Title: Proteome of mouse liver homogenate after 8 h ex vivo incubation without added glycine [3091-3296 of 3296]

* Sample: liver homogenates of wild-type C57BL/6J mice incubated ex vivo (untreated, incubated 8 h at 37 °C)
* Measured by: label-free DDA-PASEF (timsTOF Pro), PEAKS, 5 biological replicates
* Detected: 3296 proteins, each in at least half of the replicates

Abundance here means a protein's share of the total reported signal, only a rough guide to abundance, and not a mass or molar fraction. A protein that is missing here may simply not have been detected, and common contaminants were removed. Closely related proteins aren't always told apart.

rank,gene_name,description,abundance (ppm)
3091,Cpne5,Copine-5,6.2
3092,Utp3,Something about silencing protein 10,6.2
3093,Ythdc2,3'-5' RNA helicase YTHDC2,6.2
3094,FRRS1,Ferric-chelate reductase 1,6.1
3095,Cyp4a12b,Cytochrome P450 4A12B,6.1
3096,Trim56,E3 ubiquitin-protein ligase TRIM56,6.1
3097,Arf5,ADP-ribosylation factor 5,6.1
3098,Miga2,Mitoguardin 2,6.1
3099,Appl2,DCC-interacting protein 13-beta,6.1
3100,Clasp2,CLIP-associating protein 2,6.1
3101,G6pdx,Glucose-6-phosphate 1-dehydrogenase X,6
3102,Lrrc40,Leucine-rich repeat-containing protein 40,6
3103,Upf2,Regulator of nonsense transcripts 2,6
3104,Fau,Ubiquitin-like FUBI-ribosomal protein eS30 fusion protein,6
3105,Rbm27,RNA-binding protein 27,6
3106,Adgrb1,Adhesion G protein-coupled receptor B1,6
3107,Rpusd3,Mitochondrial mRNA pseudouridine synthase Rpusd3,6
3108,Krt20,"Keratin, type I cytoskeletal 20",6
3109,Rab4b,Ras-related protein Rab-4B,5.9
3110,Ndrg3,Protein NDRG3,5.9
3111,Mcam,Cell surface glycoprotein MUC18,5.9
3112,Pyhin1,Pyrin and HIN domain-containing protein 1,5.9
3113,Dmxl2,DmX-like protein 2,5.9
3114,Cstf2t,Cleavage stimulation factor subunit 2 tau variant,5.9
3115,Rap1a,Ras-related protein Rap-1A,5.8
3116,Ppp2r2d,Serine/threonine-protein phosphatase 2A 55 kDa regulatory subunit B delta isoform,5.8
3117,Acot6,Acyl-coenzyme A thioesterase 6,5.8
3118,Man2c1,Alpha-mannosidase 2C1,5.7
3119,Arb2a,Cotranscriptional regulator ARB2A,5.7
3120,Vps25,Vacuolar protein-sorting-associated protein 25,5.7
3121,Stub1,E3 ubiquitin-protein ligase CHIP,5.7
3122,Pik3r1,Phosphatidylinositol 3-kinase regulatory subunit alpha,5.7
3123,Arih2,E3 ubiquitin-protein ligase ARIH2,5.7
3124,Rap2c,Ras-related protein Rap-2c,5.7
3125,Mff,Mitochondrial fission factor,5.7
3126,Fnbp1,Formin-binding protein 1,5.7
3127,Chmp7,Charged multivesicular body protein 7,5.7
3128,Mrpl47,Large ribosomal subunit protein uL29m,5.7
3129,Ptcd1,"Pentatricopeptide repeat-containing protein 1, mitochondrial",5.6
3130,Cirbp,Cold-inducible RNA-binding protein,5.6
3131,Dbn1,Drebrin,5.6
3132,Bcs1l,Mitochondrial chaperone BCS1,5.6
3133,Tars3,"Threonine--tRNA ligase 2, cytoplasmic",5.6
3134,Bpgm,Bisphosphoglycerate mutase,5.6
3135,Plek,Pleckstrin,5.6
3136,Rbm14,RNA-binding protein 14,5.6
3137,Ahctf1,Protein ELYS,5.6
3138,Selenoi,Ethanolaminephosphotransferase 1,5.5
3139,Cgrrf1,Cell growth regulator with RING finger domain protein 1,5.5
3140,Nup35,Nucleoporin NUP35,5.5
3141,Tnpo2,Transportin-2,5.5
3142,Slc33a1,Acetyl-coenzyme A transporter 1,5.5
3143,Aoc3,Amine oxidase [copper-containing] 3,5.5
3144,Tiprl,TIP41-like protein,5.5
3145,Mgat2,"Alpha-1,6-mannosyl-glycoprotein 2-beta-N-acetylglucosaminyltransferase",5.5
3146,Zbp1,Z-DNA-binding protein 1,5.5
3147,Nudt8,Mitochondrial coenzyme A diphosphatase NUDT8,5.4
3148,Smg8,Nonsense-mediated mRNA decay factor SMG8,5.4
3149,Itch,E3 ubiquitin-protein ligase Itchy,5.4
3150,C9,Complement component C9,5.4
3151,Asap1,"Arf-GAP with SH3 domain, ANK repeat and PH domain-containing protein 1",5.4
3152,Wdr45b,WD repeat domain phosphoinositide-interacting protein 3,5.3
3153,Dnaaf10,Dynein axonemal assembly factor 10,5.3
3154,Arl8b,ADP-ribosylation factor-like protein 8B,5.3
3155,Nmral1,NmrA-like family domain-containing protein 1,5.3
3156,Cog1,Conserved oligomeric Golgi complex subunit 1,5.3
3157,Atp1a4,Sodium/potassium-transporting ATPase subunit alpha-4,5.3
3158,Ndufaf7,"Protein arginine methyltransferase NDUFAF7, mitochondrial",5.3
3159,Dapk2,Death-associated protein kinase 2,5.3
3160,Kif5c,Kinesin heavy chain isoform 5C,5.2
3161,Pno1,RNA-binding protein PNO1,5.2
3162,Atp2b4,Plasma membrane calcium-transporting ATPase 4,5.2
3163,Ehd2,EH domain-containing protein 2,5.2
3164,Napb,Beta-soluble NSF attachment protein,5.2
3165,Mif4gd,MIF4G domain-containing protein,5.2
3166,Eepd1,Endonuclease/exonuclease/phosphatase family domain-containing protein 1,5.2
3167,Pkp1,Plakophilin-1,5.1
3168,Dhx30,ATP-dependent RNA helicase DHX30,5.1
3169,Mfap1a,Microfibrillar-associated protein 1A,5.1
3170,Pnpla8,Calcium-independent phospholipase A2-gamma,5.1
3171,Nudcd3,NudC domain-containing protein 3,5.1
3172,Ppp2cb,Serine/threonine-protein phosphatase 2A catalytic subunit beta isoform,5.1
3173,Mul1,Mitochondrial ubiquitin ligase activator of NFKB 1,5.1
3174,Rrp9,U3 small nucleolar RNA-interacting protein 2,5.1
3175,Marchf5,E3 ubiquitin-protein ligase MARCHF5,5.1
3176,Cd302,CD302 antigen,5
3177,Vps28,Vacuolar protein sorting-associated protein 28 homolog,5
3178,Sorbs3,Vinexin,5
3179,Lad1,Ladinin-1,5
3180,Pcnx2,Pecanex-like protein 2,5
3181,Cul4b,Cullin-4B,5
3182,Mtfr1,Mitochondrial fission regulator 1,4.9
3183,Atp2a3,Sarcoplasmic/endoplasmic reticulum calcium ATPase 3,4.9
3184,Trappc12,Trafficking protein particle complex subunit 12,4.9
3185,Ppp1r3b,Protein phosphatase 1 regulatory subunit 3B,4.9
3186,Dynll1,"Dynein light chain 1, cytoplasmic",4.9
3187,Thyn1,Thymocyte nuclear protein 1,4.9
3188,Prpf3,U4/U6 small nuclear ribonucleoprotein Prp3,4.9
3189,Dcakd,Dephospho-CoA kinase domain-containing protein,4.9
3190,Eno3,Beta-enolase,4.9
3191,Ube2q1,Ubiquitin-conjugating enzyme E2 Q1,4.9
3192,Dnajb6,DnaJ homolog subfamily B member 6,4.8
3193,Sil1,Nucleotide exchange factor SIL1,4.8
3194,Tubb6,Tubulin beta-6 chain,4.8
3195,Ercc3,General transcription and DNA repair factor IIH helicase/translocase subunit XPB,4.8
3196,Gid8,Glucose-induced degradation protein 8 homolog,4.7
3197,Slc39a11,Zinc transporter ZIP11,4.7
3198,Rars2,"Probable arginine--tRNA ligase, mitochondrial",4.7
3199,Trpa1,Transient receptor potential cation channel subfamily A member 1,4.7
3200,Wbp2,WW domain-binding protein 2,4.7
3201,Cdadc1,Cytidine and dCMP deaminase domain-containing protein 1,4.7
3202,Ilk,Scaffold protein ILK,4.6
3203,Cyfip1,Cytoplasmic FMR1-interacting protein 1,4.6
3204,Spast,Spastin,4.6
3205,Manf,Mesencephalic astrocyte-derived neurotrophic factor,4.6
3206,Ubqln2,Ubiquilin-2,4.6
3207,Slco2b1,Solute carrier organic anion transporter family member 2B1,4.6
3208,Cab39l,Calcium-binding protein 39-like,4.6
3209,Bicd1,Protein bicaudal D homolog 1,4.6
3210,Trmt1l,tRNA (guanine(27)-N(2))-dimethyltransferase,4.5
3211,Nop14,Nucleolar protein 14,4.5
3212,Hdac6,Protein deacetylase HDAC6,4.5
3213,Erlin1,Erlin-1,4.5
3214,Mup17,Major urinary protein 17,4.5
3215,Smarcc1,SWI/SNF complex subunit SMARCC1,4.4
3216,Ttc1,Tetratricopeptide repeat protein 1,4.4
3217,Cfdp1,Craniofacial development protein 1,4.4
3218,Myh1,Myosin-1,4.4
3219,Trappc11,Trafficking protein particle complex subunit 11,4.4
3220,Psen1,Presenilin-1,4.4
3221,Plxnb1,Plexin-B1,4.3
3222,Nmrk1,Nicotinamide riboside kinase 1,4.3
3223,Trappc13,Trafficking protein particle complex subunit 13,4.3
3224,Amdhd2,N-acetylglucosamine-6-phosphate deacetylase,4.3
3225,Cfi,Complement factor I,4.2
3226,Arhgap5,Rho GTPase-activating protein 5,4.2
3227,Guf1,"Translation factor Guf1, mitochondrial",4.2
3228,Sbno1,Protein strawberry notch homolog 1,4.2
3229,Cpped1,Serine/threonine-protein phosphatase CPPED1,4.2
3230,Chm,Rab proteins geranylgeranyltransferase component A 1,4.2
3231,Rhob,Rho-related GTP-binding protein RhoB,4.2
3232,Gtpbp8,GTP-binding protein 8,4.2
3233,Snx17,Sorting nexin-17,4.1
3234,Dus2,tRNA-dihydrouridine(20) synthase [NAD(P)+]-like,4.1
3235,Cwc27,Spliceosome-associated protein CWC27 homolog,4
3236,Magix,PDZ domain-containing protein MAGIX,4
3237,Cul2,Cullin-2,3.9
3238,Commd1,COMM domain-containing protein 1,3.8
3239,Ppp3ca,Protein phosphatase 3 catalytic subunit alpha,3.8
3240,Tbl1xr1,F-box-like/WD repeat-containing protein TBL1XR1,3.7
3241,Nat1,Arylamine N-acetyltransferase 1,3.7
3242,Skap2,Src kinase-associated phosphoprotein 2,3.7
3243,Eng,Endoglin,3.7
3244,Rras2,Ras-related protein R-Ras2,3.6
3245,Ctnna3,Catenin alpha-3,3.6
3246,Fsip2,Fibrous sheath-interacting protein 2,3.6
3247,Smarcd1,SWI/SNF-related matrix-associated actin-dependent regulator of chromatin subfamily D member 1,3.5
3248,Naa16,"N-alpha-acetyltransferase 16, NatA auxiliary subunit",3.5
3249,Arid1a,AT-rich interactive domain-containing protein 1A,3.5
3250,Oxld1,Oxidoreductase-like domain-containing protein 1,3.4
3251,Magt1,Dolichyl-diphosphooligosaccharide--protein glycosyltransferase subunit MAGT1,3.4
3252,Ap3b2,AP-3 complex subunit beta-2,3.4
3253,Cyp4f3,Cytochrome P450 4F3,3.3
3254,Cct6b,T-complex protein 1 subunit zeta-2,3.3
3255,Map2k2,Dual specificity mitogen-activated protein kinase kinase 2,3.3
3256,Enoph1,Enolase-phosphatase E1,3.3
3257,Pfkp,"ATP-dependent 6-phosphofructokinase, platelet type",3.2
3258,Prkra,Interferon-inducible double-stranded RNA-dependent protein kinase activator A,3.2
3259,Gsdma3,Gasdermin-A3,3.2
3260,Lin7a,Protein lin-7 homolog A,3.1
3261,Mgat1,"Alpha-1,3-mannosyl-glycoprotein 2-beta-N-acetylglucosaminyltransferase",3.1
3262,Col4a2,Collagen alpha-2(IV) chain,3
3263,Vwf,von Willebrand factor,3
3264,Ermp1,Endoplasmic reticulum metallopeptidase 1,3
3265,Zfyve1,Zinc finger FYVE domain-containing protein 1,3
3266,Tbl1x,F-box-like/WD repeat-containing protein TBL1X,3
3267,Top3b,DNA topoisomerase 3-beta-1,3
3268,Nup214,Nuclear pore complex protein Nup214,3
3269,Wasf2,Actin-binding protein WASF2,3
3270,Hpcal1,Hippocalcin-like protein 1,3
3271,Lhx2,LIM/homeobox protein Lhx2,2.9
3272,Pum3,Pumilio homolog 3,2.9
3273,Srrm1,Serine/arginine repetitive matrix protein 1,2.9
3274,Gtf2e1,General transcription factor IIE subunit 1,2.9
3275,Pgam5,"Serine/threonine-protein phosphatase PGAM5, mitochondrial",2.9
3276,Abcd1,ATP-binding cassette sub-family D member 1,2.8
3277,Pak1,Serine/threonine-protein kinase PAK 1,2.8
3278,Washc4,WASH complex subunit 4,2.8
3279,Vps13a,Intermembrane lipid transfer protein VPS13A,2.8
3280,Ago3,Protein argonaute-3,2.8
3281,Amph,Amphiphysin,2.8
3282,Epm2a,Laforin,2.7
3283,Fam83h,Protein FAM83H,2.7
3284,Ddhd2,Triacylglycerol hydrolase DDHD2,2.5
3285,Pgm5,Phosphoglucomutase-like protein 5,2.5
3286,Arl1,ADP-ribosylation factor-like protein 1,2.4
3287,Commd4,COMM domain-containing protein 4,2.3
3288,Grb14,Growth factor receptor-bound protein 14,2.3
3289,Spta1,"Spectrin alpha chain, erythrocytic 1",2.2
3290,Stk38,Serine/threonine-protein kinase 38,1.8
3291,Pex11a,Peroxisomal membrane protein 11A,1.7
3292,Sdr42e1,Short-chain dehydrogenase/reductase family 42E member 1,1.7
3293,Tm9sf3,Transmembrane 9 superfamily member 3,1.6
3294,Tbce,Tubulin-specific chaperone E,1.5
3295,Ddx54,ATP-dependent RNA helicase DDX54,1.4
3296,Adck1,AarF domain-containing protein kinase 1,1.3